## ero12 ERO1-like protein 2, Schizosaccharomyces pombe [Q9Y7P1]

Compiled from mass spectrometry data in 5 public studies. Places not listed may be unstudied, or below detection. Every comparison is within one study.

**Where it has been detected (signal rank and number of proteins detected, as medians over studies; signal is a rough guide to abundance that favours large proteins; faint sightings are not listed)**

cultured cells — #1400 of 2400 (3 studies, 1300 to 1700)

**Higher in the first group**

thiamine (4 h, slp1 repression) vs 0 h [fission yeast p41-nmt1:slp1 cells grown in EMM]: 1.7x (n=4)
thiamine (5 h, slp1 repression) vs 0 h [fission yeast p41-nmt1:slp1 cells grown in EMM]: 1.7x (n=4)
thiamine (6 h, slp1 repression) vs 0 h [fission yeast p41-nmt1:slp1 cells grown in EMM]: 2.1x (n=4)
phosphate starvation for 12 h vs phosphate-replete medium [culture medium of Schizosaccharomyces pombe cells grown in defined synthetic medium for 12 h]: 2.5x (n=3)

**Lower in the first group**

phosphate-free medium for 12 h vs before starvation [Schizosaccharomyces pombe whole-cell lysates]: 1.4x
phosphate-free medium for 24 h vs before starvation [Schizosaccharomyces pombe whole-cell lysates]: 1.6x